# CST, Probable serine/threonine-protein kinase CST in Arabidopsis thaliana

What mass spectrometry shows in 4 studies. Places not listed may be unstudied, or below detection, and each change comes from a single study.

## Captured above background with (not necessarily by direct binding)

streptavidin pull-downs from biotin-treated rhm1-1 mutant seedlings expressing TurboID-YFP-LTI6b vs streptavidin pull-downs from biotin-treated rhm1-1 mutant seedlings without TurboID construct | TurboID-YFP-LTI6b pull-down vs untagged rhm1-1 background | quantified only in LTI6b in rhm1-1 (n=3)
streptavidin pull-downs from 7-day-old Arabidopsis thaliana seedlings expressing TurboID-Venus-ROP6 vs streptavidin pull-downs from 7-day-old Arabidopsis thaliana seedlings expressing TurboID-YFP | TurboID-ROP6 pull-down vs TurboID-YFP alone, both mock-treated | quantified only in ROP6 mock (n=3)
streptavidin pull-downs from 7-day-old Arabidopsis thaliana seedlings expressing TurboID-Venus-ROP6 vs streptavidin pull-downs from 7-day-old Arabidopsis thaliana seedlings expressing TurboID-YFP | TurboID-ROP6 pull-down vs TurboID-YFP alone, both IAA-treated | quantified only in ROP6 IAA (n=3)
miniTurbo proximity-labelling pull-downs from Arabidopsis thaliana seedlings | NRL5-miniTurbo pull-down vs promoter-only YFP-miniTurbo, both on control plates | 14× (n=6)
miniTurbo proximity-labelling pull-downs from Arabidopsis thaliana seedlings | NRL5-miniTurbo pull-down vs promoter-only YFP-miniTurbo, both under low water potential | 12× (n=4)
miniTurbo proximity-labelling pull-downs from Arabidopsis thaliana seedlings | NRL5 P335L-miniTurbo pull-down vs promoter-only YFP-miniTurbo, both on control plates | 13× (n=6)
GFP-trap pull-downs from nuclei of Arabidopsis thaliana shoot tissue | CHR4 pull-down vs YFP alone | 4.6× (n=3)